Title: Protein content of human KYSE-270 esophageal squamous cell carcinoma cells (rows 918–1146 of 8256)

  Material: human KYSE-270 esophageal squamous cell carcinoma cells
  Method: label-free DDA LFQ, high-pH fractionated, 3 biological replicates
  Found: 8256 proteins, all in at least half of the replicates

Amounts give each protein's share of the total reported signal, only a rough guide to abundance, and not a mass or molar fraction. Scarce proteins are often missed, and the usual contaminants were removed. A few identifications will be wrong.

  Carbonyl reductase [NADPH] 1 (CBR1) | 210 ppm
  Barrier-to-autointegration factor (BANF1) | 210 ppm
  Ribosomal protein uL30-like (RPL7L1) | 210 ppm
  Ras-related C3 botulinum toxin substrate 1 (RAC1) | 210 ppm
  Thiosulfate sulfurtransferase (TST) | 210 ppm
  Pleiotropic regulator 1 (PLRG1) | 210 ppm
  Pyrroline-5-carboxylate reductase 2 (PYCR2) | 210 ppm
  U3 small nucleolar RNA-associated protein 4 homolog (UTP4) | 210 ppm
  Protein PRRC2C (PRRC2C) | 210 ppm
  Polypeptide N-acetylgalactosaminyltransferase 2 (GALNT2) | 210 ppm
  Nucleolar transcription factor 1 (UBTF) | 210 ppm
  Lysine-specific histone demethylase 1A (KDM1A) | 210 ppm
  Programmed cell death protein 4 (PDCD4) | 210 ppm
  DNA-directed RNA polymerase II subunit RPB3 (POLR2C) | 210 ppm
  Protein FAM98B (FAM98B) | 200 ppm
  Ubiquitin thioesterase OTUB1 (OTUB1) | 200 ppm
  NADH dehydrogenase [ubiquinone] 1 alpha subcomplex subunit 5 (NDUFA5) | 200 ppm
  Small ribosomal subunit protein uS17m (MRPS17) | 200 ppm
  Helicase MOV-10 (MOV10) | 200 ppm
  Small ribosomal subunit protein eS12 (RPS12) | 200 ppm
  Structural maintenance of chromosomes flexible hinge domain-containing protein 1 (SMCHD1) | 200 ppm
  Stearoyl-CoA desaturase (SCD) | 200 ppm
  Lysosomal alpha-glucosidase (GAA) | 200 ppm
  Tryptophan--tRNA ligase, cytoplasmic (WARS1) | 200 ppm
  Rho GDP-dissociation inhibitor 1 (ARHGDIA) | 200 ppm
  Valine--tRNA ligase (VARS1) | 200 ppm
  AP-2 complex subunit alpha-1 (AP2A1) | 200 ppm
  Large ribosomal subunit protein mL37 (MRPL37) | 200 ppm
  Protein disulfide-isomerase A5 (PDIA5) | 200 ppm
  Serine/threonine-protein kinase N2 (PKN2) | 200 ppm
  Telomere-associated protein RIF1 (RIF1) | 200 ppm
  Gamma-glutamyl hydrolase (GGH) | 200 ppm
  Tubulin--tyrosine ligase-like protein 12 (TTLL12) | 200 ppm
  U4/U6 small nuclear ribonucleoprotein Prp31 (PRPF31) | 200 ppm
  Leucine zipper protein 1 (LUZP1) | 200 ppm
  Serine/arginine repetitive matrix protein 1 (SRRM1) | 200 ppm
  Transaldolase (TALDO1) | 200 ppm
  Glutamine--fructose-6-phosphate aminotransferase [isomerizing] 1 (GFPT1) | 200 ppm
  Cartilage-associated protein (CRTAP) | 200 ppm
  Plakophilin-2 (PKP2) | 200 ppm
  Serine/arginine-rich splicing factor 11 (SRSF11) | 200 ppm
  Probable ATP-dependent RNA helicase DDX56 (DDX56) | 200 ppm
  Prothymosin alpha (PTMA) | 200 ppm
  Glypican-1 (GPC1) | 200 ppm
  High mobility group protein B3 (HMGB3) | 200 ppm
  Remodeling and spacing factor 1 (RSF1) | 200 ppm
  CTP synthase 1 (CTPS1) | 200 ppm
  DNA polymerase delta catalytic subunit (POLD1) | 200 ppm
  Replication factor C subunit 2 (RFC2) | 200 ppm
  Multidrug resistance-associated protein 1 (ABCC1) | 200 ppm
  Spliceosome associated factor 3, U4/U6 recycling protein (SART3) | 200 ppm
  Integrator complex subunit 1 (INTS1) | 190 ppm
  Protein-L-isoaspartate(D-aspartate) O-methyltransferase (PCMT1) | 190 ppm
  Protein arginine N-methyltransferase 5 (PRMT5) | 190 ppm
  Tubulin beta-2B chain (TUBB2B) | 190 ppm
  Nucleolar protein 14 (NOP14) | 190 ppm
  Atlastin-3 (ATL3) | 190 ppm
  Unconventional myosin-Id (MYO1D) | 190 ppm
  Zinc phosphodiesterase ELAC protein 2 (ELAC2) | 190 ppm
  Afadin (AFDN) | 190 ppm
  Laminin subunit alpha-3 (LAMA3) | 190 ppm
  DnaJ homolog subfamily B member 1 (DNAJB1) | 190 ppm
  Ubiquitin-conjugating enzyme E2 N (UBE2N/UBE2NL) | 190 ppm
  Nuclear pore complex protein Nup160 (NUP160) | 190 ppm
  26S proteasome non-ATPase regulatory subunit 14 (PSMD14) | 190 ppm
  Peptidyl-prolyl cis-trans isomerase FKBP11 (FKBP11) | 190 ppm
  Leucine--tRNA ligase, cytoplasmic (LARS1) | 190 ppm
  Cyclin-dependent kinase 11B (CDK11B) | 190 ppm
  Ubiquitin carboxyl-terminal hydrolase 14 (USP14) | 190 ppm
  DnaJ homolog subfamily C member 13 (DNAJC13) | 190 ppm
  General vesicular transport factor p115 (USO1) | 190 ppm
  Delta(3,5)-Delta(2,4)-dienoyl-CoA isomerase, mitochondrial (ECH1) | 190 ppm
  Alpha-centractin (ACTR1A) | 190 ppm
  UDP-glucose 6-dehydrogenase (UGDH) | 190 ppm
  AP-2 complex subunit alpha-2 (AP2A2) | 190 ppm
  Proline-, glutamic acid- and leucine-rich protein 1 (PELP1) | 190 ppm
  Large ribosomal subunit protein eL20 (RPL18A) | 190 ppm
  Ras-related protein Rab-5C (RAB5C) | 190 ppm
  Elongin-B (ELOB) | 190 ppm
  Paired amphipathic helix protein Sin3a (SIN3A) | 190 ppm
  Pre-mRNA-splicing factor SPF27 (BCAS2) | 190 ppm
  Protein transport protein Sec61 subunit alpha isoform 1 (SEC61A1) | 190 ppm
  Ubiquitin carboxyl-terminal hydrolase 39 (USP39) | 190 ppm
  26S proteasome non-ATPase regulatory subunit 6 (PSMD6) | 190 ppm
  Polyadenylate-binding protein 4 (PABPC4) | 190 ppm
  Tropomodulin-3 (TMOD3) | 190 ppm
  Thymosin beta-4 (TMSB4X) | 190 ppm
  Nuclear RNA export factor 1 (NXF1) | 190 ppm
  PC4 and SFRS1-interacting protein (PSIP1) | 190 ppm
  WW domain-binding protein 11 (WBP11) | 190 ppm
  Activity-dependent neuroprotector homeobox protein (ADNP) | 190 ppm
  Agrin (AGRN) | 190 ppm
  Signal recognition particle subunit SRP68 (SRP68) | 190 ppm
  NPC intracellular cholesterol transporter 2 (NPC2) | 190 ppm
  Nucleobindin-2 (NUCB2) | 190 ppm
  26S proteasome non-ATPase regulatory subunit 4 (PSMD4) | 190 ppm
  Vesicular integral-membrane protein VIP36 (LMAN2) | 190 ppm
  Heat shock 70 kDa protein 4L (HSPA4L) | 190 ppm
  D-beta-hydroxybutyrate dehydrogenase, mitochondrial (BDH1) | 190 ppm
  Ubiquinol-cytochrome c reductase complex assembly factor 2 (UQCC2) | 190 ppm
  Prolyl 4-hydroxylase subunit alpha-2 (P4HA2) | 190 ppm
  General transcription factor 3C polypeptide 1 (GTF3C1) | 180 ppm
  Neuroguidin (NGDN) | 180 ppm
  Nuclear pore complex protein Nup107 (NUP107) | 180 ppm
  Bcl-2-like protein 13 (BCL2L13) | 180 ppm
  Peroxisomal bifunctional enzyme (EHHADH) | 180 ppm
  Tyrosine-protein phosphatase non-receptor type 1 (PTPN1) | 180 ppm
  Protein AATF (AATF) | 180 ppm
  Eukaryotic peptide chain release factor subunit 1 (ETF1) | 180 ppm
  Annexin A4 (ANXA4) | 180 ppm
  Large ribosomal subunit protein uL11m (MRPL11) | 180 ppm
  ATP-binding cassette sub-family F member 1 (ABCF1) | 180 ppm
  Solute carrier family 12 member 2 (SLC12A2) | 180 ppm
  ATP-binding cassette sub-family E member 1 (ABCE1) | 180 ppm
  Hsc70-interacting protein (ST13/ST13P4/ST13P5) | 180 ppm
  NAD kinase 2, mitochondrial (NADK2) | 180 ppm
  Cysteine-rich protein 2 (CRIP2) | 180 ppm
  Transmembrane 9 superfamily member 4 (TM9SF4) | 180 ppm
  Tumor protein 63 (TP63) | 180 ppm
  Methionine adenosyltransferase 2 subunit beta (MAT2B) | 180 ppm
  Pyruvate carboxylase, mitochondrial (PC) | 180 ppm
  Double-stranded RNA-binding protein Staufen homolog 1 (STAU1) | 180 ppm
  Nucleoplasmin-3 (NPM3) | 180 ppm
  Regulation of nuclear pre-mRNA domain-containing protein 1B (RPRD1B) | 180 ppm
  ATPase family AAA domain-containing protein 2 (ATAD2) | 180 ppm
  Acidic leucine-rich nuclear phosphoprotein 32 family member B (ANP32B) | 180 ppm
  Ribosome production factor 2 homolog (RPF2) | 180 ppm
  Plasma membrane calcium-transporting ATPase 1 (ATP2B1) | 180 ppm
  1-phosphatidylinositol 4,5-bisphosphate phosphodiesterase delta-1 (PLCD1) | 180 ppm
  Phosphatidylinositol-3-phosphatase SAC1 (SACM1L) | 180 ppm
  Long-chain-fatty-acid--CoA ligase 4 (ACSL4) | 180 ppm
  Nucleolar complex protein 2 homolog (NOC2L) | 180 ppm
  Large proline-rich protein BAG6 (BAG6) | 180 ppm
  Serine/threonine-protein phosphatase PP1-gamma catalytic subunit (PPP1CC) | 180 ppm
  Protein mago nashi homolog 2 (MAGOHB) | 180 ppm
  E3 ubiquitin/ISG15 ligase TRIM25 (TRIM25) | 180 ppm
  Ras-related protein Rab-14 (RAB14) | 180 ppm
  Protein diaphanous homolog 1 (DIAPH1) | 180 ppm
  U1 small nuclear ribonucleoprotein A (SNRPA) | 180 ppm
  Programmed cell death 6-interacting protein (PDCD6IP) | 180 ppm
  Exosome complex exonuclease RRP44 (DIS3) | 180 ppm
  Cathepsin Z (CTSZ) | 180 ppm
  Bromodomain-containing protein 4 (BRD4) | 180 ppm
  DnaJ homolog subfamily C member 8 (DNAJC8) | 180 ppm
  Small ribosomal subunit protein mS31 (MRPS31) | 180 ppm
  Importin-7 (IPO7) | 180 ppm
  Phenylalanine--tRNA ligase alpha subunit (FARSA) | 180 ppm
  Polynucleotide 5'-hydroxyl-kinase NOL9 (NOL9) | 180 ppm
  CD81 antigen (CD81) | 170 ppm
  Eukaryotic translation initiation factor 3 subunit D (EIF3D) | 170 ppm
  Microtubule-associated protein RP/EB family member 1 (MAPRE1) | 170 ppm
  Beta-hexosaminidase subunit beta (HEXB) | 170 ppm
  Superkiller complex protein 8 (SKIC8) | 170 ppm
  Heme oxygenase 2 (HMOX2) | 170 ppm
  E3 ubiquitin-protein ligase UHRF1 (UHRF1) | 170 ppm
  Pre-mRNA-splicing factor SYF1 (XAB2) | 170 ppm
  Nuclear receptor coactivator 5 (NCOA5) | 170 ppm
  Serine/arginine-rich splicing factor 6 (SRSF6) | 170 ppm
  Importin subunit alpha-4 (KPNA3) | 170 ppm
  Retinaldehyde dehydrogenase 3 (ALDH1A3) | 170 ppm
  Proteasome adapter and scaffold protein ECM29 (ECPAS) | 170 ppm
  Delta-1-pyrroline-5-carboxylate dehydrogenase, mitochondrial (ALDH4A1) | 170 ppm
  ATP synthase peripheral stalk subunit b, mitochondrial (ATP5PB) | 170 ppm
  Cadherin-3 (CDH3) | 170 ppm
  Serine/threonine-protein kinase PAK 2 (PAK2) | 170 ppm
  Acyl-coenzyme A thioesterase 9, mitochondrial (ACOT9) | 170 ppm
  Eukaryotic translation initiation factor 3 subunit I (EIF3I) | 170 ppm
  Large ribosomal subunit protein uL15m (MRPL15) | 170 ppm
  Short/branched chain specific acyl-CoA dehydrogenase, mitochondrial (ACADSB) | 170 ppm
  Flotillin-1 (FLOT1) | 170 ppm
  Zinc finger CCHC domain-containing protein 8 (ZCCHC8) | 170 ppm
  Melanotransferrin (MELTF) | 170 ppm
  Small ribosomal subunit protein mS35 (MRPS35) | 170 ppm
  Eukaryotic initiation factor 4A-II (EIF4A2) | 170 ppm
  Serine/arginine-rich splicing factor 10 (SRSF10) | 170 ppm
  Tumor protein D52 (TPD52) | 170 ppm
  Glucosamine 6-phosphate N-acetyltransferase (GNPNAT1) | 170 ppm
  Serine/threonine-protein phosphatase PP1-beta catalytic subunit (PPP1CB) | 170 ppm
  Ubiquitin-fold modifier 1 (UFM1) | 170 ppm
  Malectin (MLEC) | 170 ppm
  Large ribosomal subunit protein eL32 (RPL32) | 170 ppm
  Cleavage and polyadenylation specificity factor subunit 1 (CPSF1) | 170 ppm
  Annexin A8-like protein 1 (ANXA8L1) | 170 ppm
  E3 UFM1-protein ligase 1 (UFL1) | 170 ppm
  Replication factor C subunit 5 (RFC5) | 170 ppm
  Vacuolar protein sorting-associated protein VTA1 homolog (VTA1) | 170 ppm
  Large ribosomal subunit protein uL6 (RPL9) | 170 ppm
  Eukaryotic translation initiation factor 4H (EIF4H) | 170 ppm
  High mobility group protein HMG-I/HMG-Y (HMGA1) | 170 ppm
  YLP motif-containing protein 1 (YLPM1) | 170 ppm
  Palmitoyl-protein thioesterase ABHD10, mitochondrial (ABHD10) | 170 ppm
  Dipeptidyl peptidase 3 (DPP3) | 170 ppm
  CCR4-NOT transcription complex subunit 1 (CNOT1) | 170 ppm
  Fanconi anemia group I protein (FANCI) | 170 ppm
  Dihydropyrimidinase-related protein 5 (DPYSL5) | 170 ppm
  RNA polymerase-associated protein CTR9 homolog (CTR9) | 170 ppm
  Asparagine--tRNA ligase, cytoplasmic (NARS1) | 170 ppm
  Protein Red (IK) | 170 ppm
  Transgelin-2 (TAGLN2) | 160 ppm
  Golgin subfamily A member 2 (GOLGA2) | 160 ppm
  Ubiquilin-1 (UBQLN1) | 160 ppm
  Programmed cell death protein 6 (PDCD6) | 160 ppm
  Protein S100-A10 (S100A10) | 160 ppm
  Erlin-2 (ERLIN2) | 160 ppm
  Lysine-specific demethylase 2A (KDM2A) | 160 ppm
  Cellular retinoic acid-binding protein 2 (CRABP2) | 160 ppm
  Eukaryotic translation initiation factor 3 subunit F (EIF3F) | 160 ppm
  NF-kappa-B-repressing factor (NKRF) | 160 ppm
  Fibronectin type III domain-containing protein 3B (FNDC3B) | 160 ppm
  Nucleolar GTP-binding protein 2 (GNL2) | 160 ppm
  UDP-N-acetylglucosamine--peptide N-acetylglucosaminyltransferase 110 kDa subunit (OGT) | 160 ppm
  DNA-directed RNA polymerase I subunit RPA34 (POLR1G) | 160 ppm
  Small ribosomal subunit protein eS27 (RPS27) | 160 ppm
  Twinfilin-1 (TWF1) | 160 ppm
  Protein canopy homolog 2 (CNPY2) | 160 ppm
  Protein S100-A14 (S100A14) | 160 ppm
  Exportin-7 (XPO7) | 160 ppm
  Pre-rRNA-processing protein TSR1 homolog (TSR1) | 160 ppm
  Alpha-adducin (ADD1) | 160 ppm
  Twinfilin-2 (TWF2) | 160 ppm
  Lanosterol synthase (LSS) | 160 ppm
  Neutral amino acid transporter B(0) (SLC1A5) | 160 ppm
  Myosin-14 (MYH14) | 160 ppm
  Serine/threonine-protein kinase PRP4 homolog (PRP4K) | 160 ppm
  D-dopachrome decarboxylase (DDT/DDTL) | 160 ppm
  RNA-binding protein 15 (RBM15) | 160 ppm
  Gamma-adducin (ADD3) | 160 ppm
  Microsomal glutathione S-transferase 1 (MGST1) | 160 ppm
  Protein S100-A2 (S100A2) | 160 ppm